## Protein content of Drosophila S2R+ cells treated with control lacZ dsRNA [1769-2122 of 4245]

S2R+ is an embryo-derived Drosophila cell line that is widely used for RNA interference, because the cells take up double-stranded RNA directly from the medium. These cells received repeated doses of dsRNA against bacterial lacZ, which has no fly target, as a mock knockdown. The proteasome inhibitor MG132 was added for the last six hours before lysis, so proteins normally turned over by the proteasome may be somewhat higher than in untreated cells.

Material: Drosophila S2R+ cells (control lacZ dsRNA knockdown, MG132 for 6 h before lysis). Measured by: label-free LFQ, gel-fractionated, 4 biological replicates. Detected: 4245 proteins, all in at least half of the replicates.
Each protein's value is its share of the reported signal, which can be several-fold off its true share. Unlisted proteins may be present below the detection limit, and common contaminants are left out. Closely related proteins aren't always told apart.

1769. CG10600 (Uncharacterized protein, isoform C)  64 ppm
1770. Dmel\CG17224 (FI09636p)  64 ppm
1771. xmas (Protein xmas)  64 ppm
1772. Smyd4-4 (Protein-lysine N-methyltransferase SMYD4)  64 ppm
1773. CG1718 (CG1718, isoform D)  64 ppm
1774. SmD2 (Probable small nuclear ribonucleoprotein Sm D2)  64 ppm
1775. abo (Abnormal oocyte)  64 ppm
1776. MBD-R2 (Protein MBD-R2)  64 ppm
1777. CG2970 (CG2970, isoform A)  64 ppm
1778. Dmel\CG10973 (LD28549p)  64 ppm
1779. AIMP3 (AaRS-interacting multifunctional protein 3)  64 ppm
1780. Nup62 (Nuclear pore glycoprotein p62)  64 ppm
1781. timeout (Timeout)  64 ppm
1782. Tango5 (FI17817p1)  64 ppm
1783. Hsf (Heat shock factor protein)  64 ppm
1784. Dmel\CG8993 (GEO01508p1)  64 ppm
1785. spdi (FI18193p1)  63 ppm
1786. CG16771 (alkaline phosphatase)  63 ppm
1787. CG5356 (U6 snRNA-associated Sm-like protein LSm4)  63 ppm
1788. Rab4 (Rab4 protein)  63 ppm
1789. SMAP (FI20236p1)  63 ppm
1790. Vps53 (Vacuolar protein sorting-associated protein 53 homolog)  63 ppm
1791. CSN7 (COP9 signalosome complex subunit 7)  63 ppm
1792. His1 (Histone H1)  63 ppm
1793. Zw10 (Centromere/kinetochore protein zw10)  63 ppm
1794. CG3430 (Mini-chromosome maintenance complex-binding protein)  63 ppm
1795. Atg5 (Autophagy protein 5)  63 ppm
1796. qkr58E-2 (Quaking related 58E-2, isoform A)  63 ppm
1797. TORIP (LD31235p)  63 ppm
1798. Lst8 (Protein LST8 homolog)  63 ppm
1799. cg9143 (ATP-dependent RNA helicase)  63 ppm
1800. ttm50 (Mitochondrial import inner membrane translocase subunit TIM50-C)  62 ppm
1801. Zip99C (Zinc transporter ZIP13 homolog)  62 ppm
1802. Dpit47 (DNA polymerase interacting tetratricopeptide repeat-containing, protein of 47 kDa)  62 ppm
1803. mus201 (FI23547p1)  62 ppm
1804. CG8405 (CG8405, isoform A)  62 ppm
1805. nrv2 (Sodium/potassium-transporting ATPase subunit beta-2)  62 ppm
1806. CG7946 (CG7946, isoform A)  62 ppm
1807. CG12096 (26S proteasome non-ATPase regulatory subunit 5)  62 ppm
1808. vlc (LD44824p)  62 ppm
1809. PDCD-5 (Programmed cell death 5)  62 ppm
1810. bor (ATPase family AAA domain-containing protein 3A homolog)  62 ppm
1811. Dmel\CG13850 (GH07286p)  62 ppm
1812. CG12375 (Beta-lactamase-like protein 2 homolog)  62 ppm
1813. MED17 (Mediator of RNA polymerase II transcription subunit 17)  62 ppm
1814. SD09067p (DUF2428 domain-containing protein)  62 ppm
1815. CG31035 (WD repeat-containing protein 44)  62 ppm
1816. Su(var)2-HP2 (Su(Var)2-HP2, isoform A)  62 ppm
1817. ZnT63C (LD22804p)  61 ppm
1818. Dmel\CG6567 (palmitoyl-protein hydrolase)  61 ppm
1819. Mkk4 (MAP kinase kinase 4, isoform A)  61 ppm
1820. krimp (Tudor domain-containing protein krimp)  61 ppm
1821. Dbp73D (Probable ATP-dependent RNA helicase Dbp73D)  61 ppm
1822. vnc (N-terminal amino-acid N(alpha)-acetyltransferase NatA)  61 ppm
1823. geminin (Geminin)  61 ppm
1824. Mys45A (Protein SDA1 homolog)  61 ppm
1825. Ptcd3 (Small ribosomal subunit protein mS39)  61 ppm
1826. Fen1 (Flap endonuclease 1)  61 ppm
1827. Dmel\CG6962 (LD28817p)  61 ppm
1828. Dmel\CG2147 (GEO04367p1)  61 ppm
1829. BcDNA.GH04978 (CG7028, isoform D)  60 ppm
1830. PAN2 (PAN2-PAN3 deadenylation complex catalytic subunit PAN2)  60 ppm
1831. PolZ1 (DNA polymerase zeta catalytic subunit)  60 ppm
1832. Usp8 (Ubiquitin carboxyl-terminal hydrolase)  60 ppm
1833. pkaap (FI03282p)  60 ppm
1834. Noc2 (Nucleolar complex protein 2)  60 ppm
1835. thoc5 (THO complex subunit 5)  60 ppm
1836. mib2 (RING-type E3 ubiquitin transferase)  60 ppm
1837. Nop10 (H/ACA ribonucleoprotein complex subunit 3)  60 ppm
1838. Dmel\CG2921 (Sugar phosphate phosphatase)  60 ppm
1839. JhI-26 (Juvenile hormone-inducible protein 26)  60 ppm
1840. egl (Egalitarian, isoform B)  60 ppm
1841. CG1673 (Branched-chain-amino-acid aminotransferase)  60 ppm
1842. CG1092 (CG1092, isoform C)  59 ppm
1843. Abcd3 (ATP-binding cassette sub-family D member 3)  59 ppm
1844. His4 (Histone H4)  59 ppm
1845. C3G (Guanine nucleotide-releasing factor 2)  59 ppm
1846. CG8611 (Probable ATP-dependent RNA helicase CG8611)  59 ppm
1847. CG6664 (CG6664, isoform A)  59 ppm
1848. CG9018 (CG9018, isoform A)  59 ppm
1849. CG6454 (CG6454, isoform D)  59 ppm
1850. sni (LD36273p)  59 ppm
1851. gw (Protein Gawky)  59 ppm
1852. armi (Probable RNA helicase armi)  59 ppm
1853. Rif1 (Telomere-associated protein RIF1)  59 ppm
1854. pinta (Retinol-binding protein pinta)  59 ppm
1855. Dmel\CG3223 (GH08043p)  59 ppm
1856. TMPK (Thymidylate kinase)  59 ppm
1857. CG8520 (CG8520, isoform A)  59 ppm
1858. EB-SUN (FI16628p1)  58 ppm
1859. Dmel\CG7739 (RE36966p)  58 ppm
1860. CG5822 (LP22840p)  58 ppm
1861. fs(1)h (Homeotic protein female sterile)  58 ppm
1862. Meltrin (Meltrin, isoform D)  58 ppm
1863. Ppox (Protoporphyrinogen oxidase)  58 ppm
1864. CG7656-RA (CG7656, isoform A)  58 ppm
1865. CG10214 (Probable oligoribonuclease)  58 ppm
1866. gro (Protein groucho)  58 ppm
1867. CG10463 (tRNA-dihydrouridine(47) synthase)  58 ppm
1868. CG3744-RC (CG3744, isoform D)  58 ppm
1869. qm (Quemao, isoform C)  58 ppm
1870. Nup54 (Probable nucleoporin Nup54)  58 ppm
1871. CG17465 (LD18032p)  57 ppm
1872. car (Vacuolar protein sorting-associated protein 33A)  57 ppm
1873. CG30291 (CDK5RAP3 protein homolog)  57 ppm
1874. Tspo (GH02075p)  57 ppm
1875. GAA1 (Glycosylphosphatidylinositol anchor attachment 1 ortholog)  57 ppm
1876. Ulp1 (GH15225p)  57 ppm
1877. Sat (SD26038p)  57 ppm
1878. kermit (GH21964p)  57 ppm
1879. CG7632 (CG7632, isoform A)  57 ppm
1880. GAPcenA (GTPase activating protein and centrosome-associated ortholog, isoform A)  57 ppm
1881. Pss (Phosphatidylserine synthase)  57 ppm
1882. CG8578 (CG8578, isoform A)  57 ppm
1883. CG9004 (Nucleolar MIF4G domain-containing protein 1 homolog)  57 ppm
1884. L2HGDH (L-2-hydroxyglutarate dehydrogenase, mitochondrial)  57 ppm
1885. betaggt-I (Beta subunit of type I geranylgeranyl transferase, isoform A)  57 ppm
1886. Syx1A (Syntaxin-1A)  57 ppm
1887. CG15187 (Uncharacterized protein, isoform C)  57 ppm
1888. Cds (Phosphatidate cytidylyltransferase, photoreceptor-specific)  57 ppm
1889. Gdh (Glutamate dehydrogenase, mitochondrial)  57 ppm
1890. CG3961-RD (CG3961, isoform D)  57 ppm
1891. CHMP2B (Charged multivesicular body protein 2b)  57 ppm
1892. Atg4a (Autophagy-related 4a, isoform B)  57 ppm
1893. AdenoK (Adenosine kinase, isoform A)  57 ppm
1894. Trmt61 (tRNA (adenine(58)-N(1))-methyltransferase catalytic subunit TRMT61A)  57 ppm
1895. sw (Cytoplasmic dynein 1 intermediate chain)  57 ppm
1896. fl(2)d (Pre-mRNA-splicing regulator female-lethal(2)D)  57 ppm
1897. Hpr1 (Hpr1)  57 ppm
1898. psq (Pipsqueak, isoform J)  56 ppm
1899. Ufsp2 (Probable Ufm1-specific protease 2)  56 ppm
1900. Dmel\CG4860 (Short-chain specific acyl-CoA dehydrogenase, mitochondrial)  56 ppm
1901. Ku80 (ATP-dependent DNA helicase II subunit 2)  56 ppm
1902. CstF-64 (Cleavage stimulation factor 64 kilodalton subunit)  56 ppm
1903. Naus (CTTNBP2 N-terminal-like protein)  56 ppm
1904. CG5789-RA (CG5789, isoform A)  56 ppm
1905. LSm7 (LSm7, isoform A)  56 ppm
1906. Mlf (Myeloid leukemia factor)  56 ppm
1907. Polr3B (DNA-directed RNA polymerase III subunit RPC2)  56 ppm
1908. Trabd (RE12073p)  56 ppm
1909. BG:DS09217.4 (CG3793, isoform A)  56 ppm
1910. CG2614 (eEF1A lysine and N-terminal methyltransferase homolog)  56 ppm
1911. sl (Phosphoinositide phospholipase C)  56 ppm
1912. Chmp1 (Charged multivesicular body protein 1, isoform A)  56 ppm
1913. CG7687 (LD22337p)  55 ppm
1914. CG7766 (Probable phosphorylase b kinase regulatory subunit alpha)  55 ppm
1915. hpo (Serine/threonine-protein kinase hippo)  55 ppm
1916. CG8108 (CG8108, isoform A)  55 ppm
1917. strat (Guanine nucleotide exchange factor MSS4 homolog)  55 ppm
1918. Fcp1 (TFIIF-interacting CTD phosphatase, isoform A)  55 ppm
1919. Dlat (dihydrolipoyllysine-residue acetyltransferase)  55 ppm
1920. Tcs5 (non-specific serine/threonine protein kinase)  55 ppm
1921. l(1)G0193 (Lethal (1) G0193, isoform B)  54 ppm
1922. Mat89Ba (Nucleolar protein 6)  54 ppm
1923. fs(1)Yb (Female sterile (1) Yb)  54 ppm
1924. Dmel\CG31436 (IP12392p)  54 ppm
1925. U2af38 (Splicing factor U2af 38 kDa subunit)  54 ppm
1926. fws (Conserved oligomeric Golgi complex subunit 5)  54 ppm
1927. Dmel\CG11975 (LD32381p)  54 ppm
1928. CG8939 (Putative rRNA methyltransferase)  54 ppm
1929. Ns1 (Guanine nucleotide-binding protein-like 3 homolog)  54 ppm
1930. Rs1 (RNA helicase)  54 ppm
1931. Wdr82 (WD repeat-containing protein 82)  54 ppm
1932. CG6726 (Aminoacylase-1)  54 ppm
1933. Hmt-1 (Heavy metal tolerance factor 1)  54 ppm
1934. Pp1alpha-96A (Serine/threonine-protein phosphatase alpha-1 isoform)  53 ppm
1935. eIF2B-alpha (EIF2B-alpha protein)  53 ppm
1936. Synd (Syndapin, isoform C)  53 ppm
1937. Gyf (GIGYF family protein Gyf)  53 ppm
1938. Cdk7 (Cyclin-dependent kinase 7)  53 ppm
1939. phr (Photorepair, isoform B)  53 ppm
1940. Rabex-5 (Rabaptin-5-associated exchange factor for Rab5 ortholog)  53 ppm
1941. wds (Protein will die slowly)  53 ppm
1942. Fancd2 (Fanconi anemia group D2 protein homolog)  53 ppm
1943. CG17209 (DNA-directed RNA polymerase subunit)  53 ppm
1944. Ube3a (HECT-type E3 ubiquitin transferase)  53 ppm
1945. CG32441 (ER membrane protein complex subunit 10)  53 ppm
1946. Fntb (Protein farnesyltransferase subunit beta)  53 ppm
1947. CG12404 (Protein YIPF)  53 ppm
1948. CHOp24 (CHOp24, isoform A)  52 ppm
1949. CG2023 (CG2023, isoform A)  52 ppm
1950. Pus7 (Pseudouridylate synthase 7 homolog)  52 ppm
1951. Vamp7 (Vesicle-associated membrane protein 7)  52 ppm
1952. NitFhit (Nitrilase and fragile histidine triad fusion protein NitFhit)  52 ppm
1953. Dmel\CG10286 (GH12023p)  52 ppm
1954. CG12259 (Protein FAM50 homolog)  52 ppm
1955. ND-49 (Complex I-49kD)  52 ppm
1956. pelo (Protein pelota)  52 ppm
1957. CG4729 (CG4729, isoform A)  52 ppm
1958. CG9286 (Protein BCCIP homolog)  52 ppm
1959. Sqor (Sulfide:quinone oxidoreductase, mitochondrial)  52 ppm
1960. CG7182 (CG7182, isoform A)  52 ppm
1961. mei-9 (DNA repair endonuclease XPF)  52 ppm
1962. mats (MOB kinase activator-like 1)  52 ppm
1963. mts (Serine/threonine-protein phosphatase PP2A)  52 ppm
1964. AIMP1 (AaRS-interacting multifunctional protein 1)  52 ppm
1965. CG16908 (Telo2 interacting protein 1)  52 ppm
1966. MED1 (Mediator of RNA polymerase II transcription subunit 1)  51 ppm
1967. Irbp (ATP-dependent DNA helicase 2 subunit 1)  51 ppm
1968. Dmel\CG33116 (FI05338p)  51 ppm
1969. CG11134 (Probable methylthioribulose-1-phosphate dehydratase)  51 ppm
1970. dgt5 (Augmin complex subunit dgt5)  51 ppm
1971. CaMKII (Calcium/calmodulin-dependent protein kinase type II alpha chain)  51 ppm
1972. Dmel\CG7806 (LD42916p)  51 ppm
1973. CG4159 (tRNA pseudouridine synthase)  51 ppm
1974. Cog6 (Conserved oligomeric Golgi complex subunit 6)  51 ppm
1975. CG6950-RC (CG6950, isoform A)  51 ppm
1976. APP-BP1 (Nedd8-activating enzyme E1 regulatory subunit)  51 ppm
1977. MESK2 (GH02495p)  51 ppm
1978. CkIIbeta (Casein kinase II subunit beta)  51 ppm
1979. Ciao1 (Probable cytosolic iron-sulfur protein assembly protein Ciao1)  51 ppm
1980. CG7194 (Cyclic GMP-AMP synthase-like protein)  51 ppm
1981. CG32626-RD (AMP deaminase, isoform J)  51 ppm
1982. Elp3 (Elongator complex protein 3)  51 ppm
1983. CG12024 (Uncharacterized protein, isoform B)  51 ppm
1984. frc (UDP-sugar transporter UST74c)  51 ppm
1985. Cyp12c1 (Probable cytochrome P450 12c1, mitochondrial)  51 ppm
1986. MED30 (Mediator of RNA polymerase II transcription subunit 30)  51 ppm
1987. mRpL12 (GM03767p)  51 ppm
1988. Arpc3A (Actin-related protein 2/3 complex subunit 3)  51 ppm
1989. Atg16 (Autophagy-related 16, isoform C)  51 ppm
1990. CG-6428 (asparaginase)  50 ppm
1991. Pex3 (Peroxisomal biogenesis factor 3)  50 ppm
1992. pn (EG:152A3.5 protein (Fbgn0003116)  50 ppm
1993. san (Probable N-acetyltransferase san)  50 ppm
1994. l(2)37Cb (RNA helicase)  50 ppm
1995. Tmf (FI19713p1)  50 ppm
1996. Art8 (Arginine methyltransferase 8)  50 ppm
1997. yki (Transcriptional coactivator yorkie)  50 ppm
1998. dare (NADPH:adrenodoxin oxidoreductase, mitochondrial)  50 ppm
1999. CG4239 (CG4239, isoform A)  50 ppm
2000. CG6686 (CG6686, isoform B)  50 ppm
2001. Csat (CMP-sialic acid/UDP-galactose transporter)  50 ppm
2002. Abl (Tyrosine-protein kinase Abl)  50 ppm
2003. DCTN4-p62 (Dynactin 4, p62 subunit)  50 ppm
2004. EMC4 (ER membrane protein complex subunit 4)  50 ppm
2005. CG1578 (CG1578, isoform A)  50 ppm
2006. CG2118 (CG2118, isoform A)  50 ppm
2007. mal (Molybdenum cofactor sulfurase)  50 ppm
2008. Sec10 (Exocyst complex component 5)  50 ppm
2009. Snr1 (GH08712p)  50 ppm
2010. CG4538-RA (CG4538, isoform A)  50 ppm
2011. promL (Prominin-like protein)  50 ppm
2012. bys (Bystin)  50 ppm
2013. Hexo1 (beta-N-acetylhexosaminidase)  50 ppm
2014. SC35 (LD32469p)  49 ppm
2015. Ankrd49 (Ankyrin repeat domain-containing protein 49)  49 ppm
2016. Hou (Houki)  49 ppm
2017. SmD3 (Small nuclear ribonucleoprotein Sm D3)  49 ppm
2018. COQ7 (5-demethoxyubiquinone hydroxylase, mitochondrial)  49 ppm
2019. Rab14 (Ras-related protein Rab-14)  49 ppm
2020. ssx (Protein sex-lethal)  49 ppm
2021. Cpsf73 (Cleavage and polyadenylation specificity factor 73)  49 ppm
2022. Dmel\CG13671 (GH24192p)  49 ppm
2023. Dmel\CG8132 (omega-amidase)  49 ppm
2024. Der-1 (Derlin-1)  49 ppm
2025. CstF50 (Cleavage stimulation factor subunit 1)  49 ppm
2026. mPges2 (FI02878p)  48 ppm
2027. Cdk12 (Cyclin-dependent kinase 12)  48 ppm
2028. mEFTu2 (Elongation factor Tu, mitochondrial)  48 ppm
2029. Sgt1 (CG9617 protein)  48 ppm
2030. syd (JNK-interacting protein 3)  48 ppm
2031. anon-87Ab (LD21727p)  48 ppm
2032. CG7970 (CG7970, isoform A)  48 ppm
2033. Snap29 (LD03592p)  48 ppm
2034. qkr58E-3 (QKR58E-3)  48 ppm
2035. betaggt-II (Beta subunit of type II geranylgeranyl transferase)  48 ppm
2036. Srp14 (Signal recognition particle protein 14)  48 ppm
2037. CG8841 (CG8841, isoform A)  48 ppm
2038. IleRS-m (isoleucine--tRNA ligase)  48 ppm
2039. CG4619 (CG4619, isoform A)  48 ppm
2040. CG6316 (LD47413p)  48 ppm
2041. Eip63E (Ecdysone-induced protein 63E, isoform F)  48 ppm
2042. CG10418 (U6 snRNA-associated Sm-like protein LSm2)  48 ppm
2043. IntS8 (Integrator complex subunit 8)  48 ppm
2044. Tim14 (Mitochondrial import inner membrane translocase subunit TIM14)  48 ppm
2045. egg (Histone-lysine N-methyltransferase eggless)  48 ppm
2046. EndoG (Endonuclease G)  48 ppm
2047. Dmel\CG5913 (Protein FAM98B)  47 ppm
2048. CG3511 (CG3511, isoform A)  47 ppm
2049. Dlc90F (Dynein light chain Tctex-type)  47 ppm
2050. asf1 (Histone chaperone asf1)  47 ppm
2051. CSN6 (COP9 signalosome complex subunit 6)  47 ppm
2052. Grip84 (Gamma-tubulin complex component 2 homolog)  47 ppm
2053. Dmel\CG12945 (FI11941p)  47 ppm
2054. mud (Mushroom body defect, isoform I)  47 ppm
2055. defl (Integrator complex subunit 7)  47 ppm
2056. rho-4 (Rhomboid-like protein)  47 ppm
2057. Parg (Poly(ADP-ribose) glycohydrolase)  47 ppm
2058. Rrp6 (Exosome complex component 10 homolog)  47 ppm
2059. Cdk5 (Cyclin-dependent kinase 5 homolog)  47 ppm
2060. CG17034 (Phospholipid-transporting ATPase)  47 ppm
2061. GAPsec (TBC1 domain family member 13)  46 ppm
2062. Lig4  46 ppm
2063. Lac (Lachesin)  46 ppm
2064. galectin (Galectin)  46 ppm
2065. velo (LD13895p)  46 ppm
2066. Aladin (Aladin)  46 ppm
2067. SIDL (Trafficking protein particle complex subunit 10)  46 ppm
2068. Aprt (Adenine phosphoribosyltransferase)  46 ppm
2069. Nrx-IV (Neurexin-4)  46 ppm
2070. Upf2 (RE04053p)  46 ppm
2071. Mal-B2 (alpha-glucosidase)  46 ppm
2072. cyri (GH09096p)  46 ppm
2073. CG14696 (Arrestin C-terminal-like domain-containing protein)  46 ppm
2074. mRpL3 (Mitochondrial ribosomal protein L3)  46 ppm
2075. mino (Minotaur, isoform B)  46 ppm
2076. pr (6-pyruvoyl tetrahydrobiopterin synthase)  46 ppm
2077. CG9667 (CG9667, isoform B)  46 ppm
2078. unc-104 (Kinesin-like protein unc-104)  46 ppm
2079. Cypl (Peptidyl-prolyl cis-trans isomerase)  46 ppm
2080. Atg18a (Autophagy-related 18a, isoform D)  45 ppm
2081. Pcif1 (FI17508p1)  45 ppm
2082. simj (LD33361p)  45 ppm
2083. Galphas (G protein alpha s subunit)  45 ppm
2084. Dmel\CG8149 (LD31448p)  45 ppm
2085. Snx27 (LD13361p)  45 ppm
2086. Treh (Trehalase)  45 ppm
2087. Nubp1 (Cytosolic Fe-S cluster assembly factor Nubp1 homolog)  45 ppm
2088. CG9132 (NECAP-like protein CG9132)  45 ppm
2089. Prx5-RA (CG7215, isoform A)  45 ppm
2090. Acbp8 (LD35087p)  45 ppm
2091. PheRS-m (Probable phenylalanine--tRNA ligase, mitochondrial)  45 ppm
2092. CG1814-RB (CG1814, isoform B)  45 ppm
2093. CG42672 (Ankyrin repeat-rich membrane spanning, isoform L)  45 ppm
2094. mRpS30 (GH05406p)  45 ppm
2095. BcDNA:RE12890 (RE12890p)  45 ppm
2096. prod (Non-histone chromosomal protein Prod)  45 ppm
2097. CG1785 (Ribosome biogenesis protein NOP53)  44 ppm
2098. Cdep (Chondrocyte-derived ezrin-like domain containing protein ortholog, isoform F)  44 ppm
2099. Dark (Apoptosome protein Dark)  44 ppm
2100. Det (Deterin)  44 ppm
2101. Dmel\CG10877 (LP04613p)  44 ppm
2102. Tcs1 (Threonylcarbamoyl-AMP synthase)  44 ppm
2103. Dmel\CG3704 (GPN-loop GTPase)  44 ppm
2104. JhI-21 (Amino acid transporter protein JHI-21)  44 ppm
2105. Poc1 (POC1 centriolar protein homolog)  44 ppm
2106. su(Hw) (Zinc finger protein su(Hw))  44 ppm
2107. Sting (Stimulator of interferon genes protein homolog)  44 ppm
2108. CG17202 (c-Myc-binding protein homolog)  44 ppm
2109. EMC3 (ER membrane protein complex 3)  44 ppm
2110. Etl1 (SWI/SNF-related matrix-associated actin-dependent regulator of chromatin subfamily A containing DEAD/H box 1 homolog)  44 ppm
2111. Ski6 (FI07225p)  44 ppm
2112. alpha-Man-IIa (Alpha-mannosidase 2)  44 ppm
2113. hrm (Hermes, isoform A)  44 ppm
2114. pav (Kinesin-like protein)  44 ppm
2115. CBP (Sarcoplasmic calcium-binding protein, isoform B)  44 ppm
2116. CG30392 (Uncharacterized protein, isoform A)  44 ppm
2117. twr (Signal peptidase complex catalytic subunit SEC11)  44 ppm
2118. Tango9 (LP09696p)  44 ppm
2119. ND-13B (NADH dehydrogenase (Ubiquinone) 13 kDa B subunit)  43 ppm
2120. omd (Integrator complex subunit 5)  43 ppm
2121. CG7071 (CG7071, isoform A)  43 ppm
2122. PP2C (GM14138p)  43 ppm